# Sod3 – Extracellular superoxide dismutase [Cu-Zn] in Mus musculus

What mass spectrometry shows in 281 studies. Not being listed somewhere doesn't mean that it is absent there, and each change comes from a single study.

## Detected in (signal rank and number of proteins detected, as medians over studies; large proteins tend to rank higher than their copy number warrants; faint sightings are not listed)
• thoracic aorta — #150 of 4400 (2 studies, 130 to 170)
• urine — #62 of 500 (8 studies, middle half 49 to 82)
• aorta — #140 of 2800 (6 studies, 95 to 290)
• gonadal adipose tissue — #250 of 6400 (1 study)
• cerebrospinal fluid — #130 of 1100 (7 studies, 110 to 190)
• aortic arch — #180 of 1700 (3 studies, 90 to 270)
• carotid artery — #89 of 300 (1 study)
• visceral adipose tissue — #410 of 6300 (2 studies, 290 to 530)
• peripheral nerve — #310 of 2900 (1 study)
• ascites — #230 of 1500 (2 studies, 200 to 260)
• bronchoalveolar lavage fluid — #170 of 690 (4 studies, 96 to 320)
• tendon — #370 of 3000 (2 studies, 310 to 420)
• superior mesenteric artery — #330 of 2400 (1 study)
• blood serum — #210 of 680 (4 studies, 170 to 280)
• lung — #580 of 5000 (21 studies, middle half 440 to 810)
• subcutaneous adipose tissue — #670 of 6200 (2 studies, 380 to 970)
• blood plasma — #220 of 470 (16 studies, middle half 190 to 250)
• epididymal white adipose tissue — #710 of 4800 (5 studies, 150 to 770)
• synovial fluid — #470 of 2000 (1 study)
• subcutaneous white adipose tissue — #880 of 6100 (3 studies, 410 to 1100)
• adipose tissue — #950 of 6500 (1 study)
• muscle-tendon junction — #710 of 3400 (1 study)
• aortic root — #620 of 2400 (1 study)
• efferent mesenteric lymph — #240 of 350 (1 study)
• Renca cells — #420 of 920 (1 study)
• blood plasma (Mus musculus with Candida albicans) — #310 of 450 (1 study)
• forepaw — #680 of 1800 (1 study)
• paw skin — #1500 of 6900 (2 studies, 1300 to 1700)
• sciatic nerve — #1400 of 5500 (6 studies, 300 to 2500)
• rectus femoris muscle — #1000 of 2700 (1 study)
• kidney — #1400 of 5200 (24 studies, middle half 1200 to 1700)
• gonadal white adipocytes — #1800 of 7600 (1 study)
• diaphragm — #1700 of 6100 (1 study)
• lung tumor — #1600 of 5000 (2 studies, 930 to 2300)
• right atrium — #1700 of 5500 (2 studies, 1700 to 1800)
• pancreatic ductal adenocarcinoma xenograft (Homo sapiens with Mus musculus) — #1300 of 2800 (1 study)
• skin — #1200 of 2600 (3 studies, 1100 to 4800)
• brown adipose tissue — #1700 of 4500 (10 studies, middle half 1100 to 1900)
• kidney cortex — #1100 of 1800 (1 study)
• flexor digitorum brevis muscle — #1100 of 1700 (1 study)
• left atrium — #2000 of 5300 (2 studies, 1900 to 2100)
• pulmonary artery smooth muscle cells — #1300 of 2200 (1 study)
• heart — #1900 of 4400 (17 studies, middle half 1500 to 2800)
• distal colon — #2200 of 6000 (1 study)
• embryonic fibroblasts — #2600 of 8000 (4 studies, 1400 to 4100)
• large intestine — #2600 of 7300 (1 study)
• gastrocnemius muscle — #1900 of 4100 (3 studies, 1700 to 3000)
• soleus muscle — #2100 of 4500 (6 studies, 1000 to 2500)
• dorsal root ganglion — #2700 of 7900 (3 studies, 1600 to 2800)
• kidney (Mus musculus with Mouse kidney parvovirus) — #1400 of 2100 (1 study)
• colon — #3000 of 8800 (3 studies, 1900 to 4700)
• muscle — #1900 of 3500 (1 study)
• tenocytes — #2600 of 6200 (1 study)
• quadriceps muscle — #2300 of 4700 (2 studies, 1900 to 2600)
• proximal colon — #2600 of 5900 (1 study)
• right ventricle — #2400 of 4900 (2 studies, 2300 to 2600)
• glomerulus — #2800 of 6300 (3 studies, 1300 to 3900)
• heart left ventricle — #2500 of 5000 (3 studies, 2300 to 2700)
• skeletal muscle — #2200 of 3700 (9 studies, middle half 930 to 2500)
• ileum — #2800 of 6100 (1 study)
• liver — #2700 of 5400 (57 studies, middle half 2000 to 3100)
• lung neutrophils — #2300 of 3800 (1 study)
• nucleus pulposus — #2500 of 4300 (1 study)
• stomach — #3300 of 7700 (3 studies, 2200 to 5600)
• cecum — #2600 of 4200 (1 study)
• mammary xenograft tumor (Homo sapiens with Mus musculus) — #3600 of 8100 (1 study)
• left ventricle — #2800 of 4900 (3 studies, 2500 to 3600)
• colon (Mus musculus with Citrobacter rodentium) — #2900 of 4700 (1 study)
• jejunum — #3700 of 7600 (2 studies, 3100 to 4300)
• testis — #3600 of 7200 (5 studies, 2000 to 3800)
• astrocytes — #3400 of 6200 (1 study)
• pancreas — #3900 of 7900 (1 study)
• ovary — #3700 of 6900 (2 studies, 2500 to 4900)
• spinal cord neural stem cells — #3300 of 5400 (1 study)
• fibroblasts — #4100 of 7900 (1 study)
• brain endothelial cells — #4000 of 7200 (1 study)
• liver-recruited macrophages — #3200 of 4600 (1 study)
• cerebral cortex — #3900 of 6800 (3 studies, 3700 to 5600)
• C2C12 cells — #4200 of 7200 (1 study)
• bone marrow — #4000 of 6200 (1 study)
• cerebellum — #4000 of 6400 (2 studies, 4000 to 4100)
• kidney tubules — #4000 of 6100 (2 studies, 3600 to 4400)
• striatum — #4900 of 8800 (1 study)
• spleen — #4700 of 8100 (7 studies, 3000 to 5500)
• brain — #4400 of 6900 (7 studies, 3200 to 6100)
• cortex — #4500 of 6700 (1 study)
• intestine — #4900 of 7800 (2 studies, 4700 to 5200)
• small intestine — #4600 of 6900 (1 study)
• hippocampus — #4700 of 6800 (5 studies, 3600 to 5800)
• neuroblastoma tumor — #5200 of 8200 (2 studies, 3300 to 7100)
• hippocampal graft (Homo sapiens with Mus musculus) — #5100 of 7600 (1 study)

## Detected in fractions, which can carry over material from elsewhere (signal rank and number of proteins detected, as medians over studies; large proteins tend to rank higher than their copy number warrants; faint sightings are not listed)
• astrocytes, culture medium — #110 of 3400 (1 study)
• lung, nuclear extract — #200 of 7400 (1 study)
• pancreatic stellate cells, culture medium — #57 of 260 (1 study)
• tail tendon, soluble fraction — #260 of 2600 (1 study)
• blood serum, glycoprotein enrichment — #130 of 600 (1 study)
• kidney, nuclear extract — #510 of 7200 (1 study)
• blood serum, depleted of abundant proteins — #170 of 680 (2 studies, 140 to 200)
• tail tendon, high salt/SDS extract — #240 of 1100 (1 study)
• gonadal white adipocytes, culture medium — #1000 of 6900 (1 study)
• liver, nuclear extract — #1700 of 6500 (1 study)

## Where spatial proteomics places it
• cytoplasm (UniProt gives secreted and extracellular space) — liver

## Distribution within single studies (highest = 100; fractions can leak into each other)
• right atrium 100, left atrium 89, right ventricle 52, left ventricle 40
• tendon 100, muscle-tendon junction 29, skeletal muscle 19
• kidney 100, liver 32, brain 20
• gonadal adipose tissue 100, subcutaneous white adipose tissue 56, kidney 28, skeletal muscle 21, down to bone marrow 3
• paw skin 100, sciatic nerve 90, dorsal root ganglion 39, dorsal spinal cord 8

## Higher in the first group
• conditioned medium of lethally irradiated mouse 3T3-J2 fibroblast feeder cells; low-quality vs standard-quality feeder layer, medium at 6 h: 7.3x (n=3)
• conditioned medium of lethally irradiated mouse 3T3-J2 fibroblast feeder cells; low-quality vs standard-quality feeder layer, medium at 16 h: 5.2x (n=3)
• secreted proteins in concentrated culture supernatant of mouse 9091 pancreatic cancer cells; trametinib plus nintedanib (3 days) vs untreated: quantified only in 9091 day 3 (n=3)
• secreted proteins in concentrated culture supernatant of mouse 9091 pancreatic cancer cells; trametinib plus nintedanib (7 days) vs untreated: quantified only in 9091 day 7 (n=3)
• adipocyte-derived extracellular vesicles from epididymal white adipose tissue of male C57BL/6J mice, isolated by ultracentrifugation; obese vs lean mice, ultracentrifugation-isolated AdEVs: 2.7x (n=4)
• blood plasma of male C57BL/6J mice; high-fat diet vs chow diet, both without exercise: 1.6x (n=11)
• interscapular brown adipose tissue of mice; high-fat diet vs normal chow diet: 1.8x (n=4)
• brown adipose tissue of mice; 12 weeks high-fat diet vs chow diet, in wild type: 1.5x (n=4)
• brown adipose tissue of adult male C57BL/6J mice; diet-induced obesity (high-fat diet) vs normal chow control: 2.1x (n=6)
• C2C12 mouse myotubes; T-cadherin siRNA vs control siRNA: 2.1x (n=4)
• conditioned serum-free medium of differentiated C2C12 myotubes; insulin (10 nM, 6 h) vs untreated: 2.8x (n=5)
• mouse C3H10T1/2 cells; Acly shRNA knockdown vs control: 1.9x (n=3)
• FFPE colon tissue of mice; DSS colitis vs untreated: quantified only in DSS (n=3)
• heart tissue of mice; heterozygous Chchd10 mutant knock-in vs wild type: 2.5x (n=4)
• hearts of mice; AAV wild-type Rbm20 vs PBS, in wild-type mice: 1.7x (n=4)
• inguinal white adipose tissue of adult male C57BL/6J mice; high-fat diet-induced obesity vs chow-fed control: 3.3x (n=5)
• kidney of C57BL/6J mice; 4 weeks vs 1 week of age: 1.8x (n=10)
• left ventricle of adult mice; high-fat diet, L-NAME and chronic hypoxia vs standard chow diet: 1.7x (n=5)
• liver of BALB/c nude mice; SEKI melanoma xenograft cachexia vs tumour-free controls, females: 1.4x (n=2)
• liver of BALB/c nude mice; SEKI melanoma xenograft cachexia vs tumour-free controls, males: 1.4x (n=2)
• liver of mice; advanced NASH (fibrotic) vs normal: 1.8x (n=8)
• liver of adult male CD2F1 mice; C26 tumour-bearing cachexia vs PBS control, both vehicle-treated: 2x (n=4)
• liver of mice; long-acting glucagon analogue vs vehicle, chow diet: 1.8x (n=4)
• liver of adult male mice; fast food-mimicking diet vs low-fat diet, both at 22 °C for 24 weeks: 1.6x (n=6)
• liver of mice; high-fat diet vs normal chow diet: 1.6x (n=8)
• lung of mice; Bothrops jararaca venom (3 h) vs saline: 1.6x (n=6)
• quiescent primary lung fibroblasts from mice, grown to confluence in culture; 450 mOsm/l medium vs 350 mOsm/l control, both at 37 °C: 6.7x (n=2)
• quiescent primary lung fibroblasts from mice, grown to confluence in culture; 32 °C vs 37 °C, both in 350 mOsm/l medium: 1.9x (n=2)
• mouse embryonic fibroblast (MEF) cells; osmotic stress (sucrose 450 mosm/L, 24 h) vs control medium, both mock transfected: 5.7x (n=5)
• mouse embryonic fibroblast (MEF) cells; osmotic stress (sucrose 450 mosm/L, 24 h) vs control medium, both Bpgm knockdown: 7.4x (n=5)
• NIH3T3 mouse fibroblast stable clones expressing human Erk1; Erk1 R84S vs wild-type Erk1, day 3: 2.3x (n=3)
• NIH3T3 mouse fibroblast stable clones expressing human Erk1; Erk1 R84H vs wild-type Erk1, day 3: 2.5x (n=3)
• proximal colon of mice; treated vs untreated: 2x (n=8)
• right ventricle of adult mice; high-fat diet, L-NAME and chronic hypoxia vs standard chow diet: 1.8x (n=4)
• right ventricle of adult mice; chronic hypoxia vs standard chow diet (normoxia): 1.5x (n=4)
• sciatic nerve of C57BL/6J mice; 14-week-old vs 4-week-old females: 1.7x (n=3)
• back skin of mice; old vs young: 1.4x (n=4)
• urine of mice; 2 weeks of hormone pellet vs before treatment: 3.6x (n=8)
• urine of mice; 4 weeks of hormone pellet vs before treatment: 5.5x (n=8)
• urine of mice; 8 weeks of hormone pellet vs before treatment: 2.8x (n=8)

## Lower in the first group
• mouse 661W photoreceptor-derived cells; 50 uM H2O2 for 12 h vs untreated: 1.8x (n=3)
• blood plasma of TCRα-deficient mice; Candida albicans infection vs naive, in TCRα-deficient mice: 1.5x (n=6)
• blood plasma of 8-week-old TCRα-knockout mice; yeast infection (72 h) vs naive, in TCRα-knockout mice: 1.5x (n=6)
• blood plasma of C57BL/6 (Black) mice; 12 days after Trypanosoma brucei brucei infection vs before infection, in control Black mice: 2.8x (n=3)
• DTT/ACN-treated serum of adult male DBA/2 mice; malaria-associated ARDS at 7 days post-infection vs uninfected control: 3x (n=4)
• DTT/ACN-treated serum of adult male DBA/2 mice; malaria-associated ARDS at 9 days post-infection vs uninfected control: 7.6x (n=4)
• TCA/acetone-precipitated serum of adult male DBA/2 mice; malaria-associated ARDS at 7 days post-infection vs uninfected control: 3.2x (n=4)
• TCA/acetone-precipitated serum of adult male DBA/2 mice; malaria-associated ARDS at 9 days post-infection vs uninfected control: 3.9x (n=4)
• bronchoalveolar lavage fluid of mice; LPS (48 h) vs unchallenged, wild type mice: 1.9x
• bronchoalveolar lavage fluid of mice; LPS (48 h) vs unchallenged, mannose receptor knockout mice: 2.1x
• mouse C2C12 myoblast cells; Psme3 siRNA vs control luciferase siRNA: 1.8x (n=2)
• EpCAM+ colonic epithelial cells sorted from distal colon of C57BL/6 mice; wild-type C. rodentium-attached cells (6 dpi) vs uninfected: 3.3x (n=3)
• EpCAM+ colonic epithelial cells sorted from distal colon of C57BL/6 mice; CRM12 C. rodentium-attached cells (6 dpi) vs uninfected: 2.1x (n=3)
• mouse embryonic fibroblasts with wild-type eIF2α (S/S); 200 nM halofuginone (5 h) vs untreated, in eIF2α S/S cells: 2x (n=2)
• epididymal visceral white adipose tissue of mice; 8 weeks high-fat diet vs 8 weeks regular chow: 2.4x (n=5)
• epididymal visceral white adipose tissue of mice; 4 weeks high-fat diet then 4 weeks chow vs 8 weeks regular chow: 4x (n=5)
• medium conditioned for 24 h by gonadal white adipose tissue adipocytes from high-fat-diet-fed mice; medium from Atg7 knockout adipocytes vs medium from wild type adipocytes, both on high-fat diet: 5x (n=4)
• intestinal epithelial cells isolated from the colon of mice; wild-type Citrobacter rodentium infection vs uninfected: 1.9x (n=2)
• kidney of adult male C57BL/6 mice; sepsis-associated acute kidney injury vs sepsis without kidney injury, both 24 h after LPS: 1.7x (n=6)
• liver of C57BL/6J mice; 4 weeks vs 1 week of age: 1.6x (n=10)
• livers of adult female mice after 24 h fasting; hepatocyte Tsc1 knockout vs wild type: 1.3x (n=4)
• cultured NG2-positive pericytes from mouse skin; siRNA knockdown vs negative control siRNA: 4x (n=3)
• primary hepatocytes isolated from liver of adult male C57BL/6NTac mice and 2D-cultured vs liver of adult male C57BL/6NTac mice; 24 h 2D culture of primary hepatocytes vs whole liver: quantified only in Liver (n=8)
• sciatic nerve of 4-week-old male mice; spared nerve injury vs sham surgery, 14 days after: 1.5x (n=6)
• testes of adult mice; Mov10l1 conditional knockout vs littermate control: 7.1x (n=5)

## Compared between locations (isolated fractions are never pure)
• Mus musculus; distal vs proximal colon epithelium: 1.9x higher (n=4)
• Mus musculus; dorsal spinal cord vs dorsal root ganglia: 4.9x lower (n=6)
• Mus musculus; kidney vs brain: 4.9x higher (n=2)
• Mus musculus nuclear extract; kidney vs liver, ZT4: 4.9x higher (n=3)
• Mus musculus nuclear extract; kidney vs liver, ZT7: 4.9x higher (n=3)
• heart tissue of mice; left atrium vs left ventricle: 2.1x higher (n=3)
• Mus musculus; liver vs brain: 1.6x higher (n=2)
• Mus musculus nuclear extract; lung vs liver, ZT7: 15x higher (n=3)
• Mus musculus nuclear extract; lung vs liver, ZT10: 11x higher (n=3)
• heart tissue of mice; right atrium vs right ventricle: 1.9x higher (n=3)
• soleus muscle of mice, dissected into parts; tendon vs central muscle: 5.2x higher (n=4)
• soleus muscle of mice, dissected into parts; tendon vs muscle-tendon junction: 3.1x higher (n=4)